**Cntrl, Centriolin in Mus musculus**

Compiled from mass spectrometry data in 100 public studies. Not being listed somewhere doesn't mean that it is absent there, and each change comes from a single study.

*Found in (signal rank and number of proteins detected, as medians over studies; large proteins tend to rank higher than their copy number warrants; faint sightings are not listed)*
J774A.1 cells (Mus musculus with Mycobacterium smegmatis)  no. 110 of 390 (1 study)
cultured microglia  no. 980 of 7000 (1 study)
blood myeloid cells  no. 940 of 6000 (1 study)
pericytes  no. 860 of 5000 (1 study)
lymph node T cells  no. 1500 of 7000 (1 study)
Th17 cells  no. 1400 of 6000 (1 study)
cardiomyocytes  no. 550 of 910 (1 study)
spermatocytes  no. 1600 of 7000 (1 study)
posterior presomitic mesoderm  no. 1700 of 7800 (1 study)
Th2 cells  no. 1700 of 7200 (2 studies, 1500 to 1900)
fetal liver HSPCs  no. 1300 of 3800 (1 study)
somites  no. 1900 of 7800 (1 study)
cortical projection neurons  no. 840 of 1400 (1 study)
anterior presomitic mesoderm  no. 2100 of 7800 (1 study)
marginal zone B cells  no. 1700 of 4900 (1 study)
splenic marginal zone B cells  no. 1700 of 4900 (1 study)
B cells  no. 1900 of 6000 (3 studies, 720 to 2000)
naive CD4+ T cells  no. 1600 of 4200 (2 studies, 830 to 2400)
neural stem cells  no. 2000 of 6200 (2 studies, 380 to 3600)
spleen B cells  no. 2100 of 5900 (2 studies, 1700 to 2500)
blood progenitor cells  no. 2500 of 8300 (1 study)
lung neutrophils  no. 2000 of 4200 (1 study)
microglia  no. 2600 of 7000 (5 studies, 1700 to 4200)
induced regulatory T cells  no. 2000 of 3800 (1 study)
bone marrow neutrophils  no. 2100 of 4200 (1 study)
forebrain  no. 2800 of 7600 (1 study)
naive CD8+ T cells  no. 2300 of 4700 (2 studies, 1900 to 2600)
round spermatids  no. 2800 of 7000 (1 study)
CD4+ T cells  no. 2800 of 7100 (6 studies, 1000 to 4300)
T cells  no. 2600 of 6100 (3 studies, 2500 to 4000)
CD8+ T cells  no. 2800 of 6700 (11 studies, middle half 2000 to 3600)
intestinal crypts  no. 2300 of 4100 (1 study)
J774A.1 cells  no. 2000 of 3200 (2 studies, 110 to 3900)
cytotoxic T cells  no. 3000 of 6700 (4 studies, 1900 to 3500)
activated CD4+ T cells  no. 2500 of 4600 (2 studies, 2300 to 2700)
cortical GFP-negative cells  no. 2300 of 3900 (2 studies, 1700 to 2900)
activated B cells  no. 3300 of 7800 (2 studies, 2900 to 3600)
natural killer cells  no. 2600 of 4600 (1 study)
alveolar type 2 cells  no. 2300 of 3700 (1 study)
activated splenocytes  no. 2700 of 5000 (1 study)
spinal cord macrophages  no. 3500 of 8400 (1 study)
spleen  no. 3300 of 7200 (2 studies, 1600 to 5000)
peritoneal exudate cells  no. 2700 of 4700 (1 study)
E0771 cells  no. 3200 of 6000 (1 study)
peritoneal mast cells  no. 2900 of 4700 (1 study)
BV-2 cells  no. 3600 of 7100 (2 studies, 3000 to 4100)
RAW264.7 cells  no. 3300 of 6200 (1 study)
spermatogonia  no. 3600 of 7300 (1 study)
testis  no. 4000 of 8600 (3 studies, 640 to 6000)
astrocytes  no. 3500 of 6200 (1 study)
mast cells  no. 3600 of 6600 (1 study)
embryonic stem cells  no. 3800 of 7200 (5 studies, 2000 to 4600)
AML cells  no. 3400 of 5600 (1 study)
bone marrow inflammatory monocytes  no. 3700 of 6700 (1 study)
bone marrow-derived macrophages  no. 4100 of 7800 (1 study)
liver  no. 3700 of 5700 (5 studies, 730 to 5200)
mini-oocytes  no. 3800 of 6000 (1 study)
immortalized bone marrow-derived macrophages  no. 3700 of 5600 (2 studies, 3200 to 4300)
BMA3.1A7 cells  no. 3800 of 5500 (1 study)
MutuDC cells  no. 4100 of 6400 (1 study)
γδT17 cells  no. 4100 of 6100 (1 study)
thymus  no. 4900 of 8000 (1 study)

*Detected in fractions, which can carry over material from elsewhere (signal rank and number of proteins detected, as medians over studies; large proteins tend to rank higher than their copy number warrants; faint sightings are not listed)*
cerebellum, synaptic membranes  no. 410 of 3000 (1 study)
striatum, synaptic membranes  no. 590 of 3000 (1 study)
hippocampus, synaptic membranes  no. 600 of 2900 (1 study)
prefrontal cortex, synaptic membranes  no. 700 of 3100 (1 study)
embryonic stem cells, nucleus  no. 870 of 4200 (1 study)
liver, nuclear extract  no. 1700 of 6500 (1 study)
bone marrow, cytoplasm  no. 2100 of 7300 (1 study)
embryonic stem cells, chromatin  no. 2300 of 7900 (1 study)

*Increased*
membrane fraction of bone marrow cells from INR leukemic mice cultured ex vivo | methyl beta-cyclodextrin (6 h) vs vehicle | 2x (n=3)
membrane fraction of bone marrow cells from INR leukemic mice cultured ex vivo | methyl beta-cyclodextrin (24 h) vs vehicle | 1.6x (n=3)
bone marrow-derived macrophages differentiated in vitro with M-CSF from C57BL/6J mice | LPS plus dexamethasone vs LPS alone (24 h) | 1.5x (n=4)
decellularized extracellular matrix of colon from mice | DSS colitis day 10 vs healthy | 1.9x (n=5)

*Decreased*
primary B cells from mouse lymph nodes | activated vs naive | 4.6x (n=3)
B cells purified from lymph nodes of adult C57BL/6 mice | anti-CD40 (40 h) vs naive | 1.6x (n=3)
B cells purified from lymph nodes of adult C57BL/6 mice | anti-CD40 + IL-4 (40 h) vs naive | 2.3x (n=3)
B cells purified from lymph nodes of adult C57BL/6 mice | anti-IgM (40 h) vs naive | 2.4x (n=3)
B cells purified from lymph nodes of adult C57BL/6 mice | anti-IgM + anti-CD40 (40 h) vs naive | 2.8x (n=3); this study has 2 more such comparisons
CD8+ T cells from wild-type mice | CD3/CD28 stimulation for 48 h vs not stimulated, Foxk1 knockout | 1.6x (n=4)
EpCAM+ colonic epithelial cells sorted from distal colon of C57BL/6 mice | C. rodentium-attached vs non-attached cells, wild-type infection at 6 dpi | 1.8x (n=3)
EpCAM+ colonic epithelial cells sorted from distal colon of C57BL/6 mice | C. rodentium-attached vs non-attached cells, CRM12 infection at 6 dpi | 1.4x (n=3)
mouse EPP2 pancreatic cancer cells with doxycycline-induced Cas9 | 50 nM rapamycin (40 h) vs DMSO in Ctu1 knockout cells | 1.8x (n=5)
cultured primary mouse mast cells | IgE and IL-4 vs untreated | 1.6x (n=4)
cultured primary mouse mast cells | IgE, IL-4 and IL-33 vs untreated | 1.7x (n=4)
sorted male germ cells from mouse testis | round spermatids vs late diplotene spermatocytes | 1.8x (n=3)

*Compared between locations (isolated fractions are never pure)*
Mus musculus | GFP-positive interneurons vs GFP-negative cells, both sham | 2.7x higher (n=6)
Mus musculus nuclear extract | kidney vs liver, ZT4 | 2.7x lower (n=3)
Mus musculus nuclear extract | kidney vs liver, ZT10 | 4.1x lower (n=3)

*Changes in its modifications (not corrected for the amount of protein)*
S1355 phosphorylation (A2AL36): mouse Ba/F3 pro-B cells expressing JAK2 V617F | Ybx1 shRNA knockdown vs non-targeting shRNA | 2.3x lower (n=4)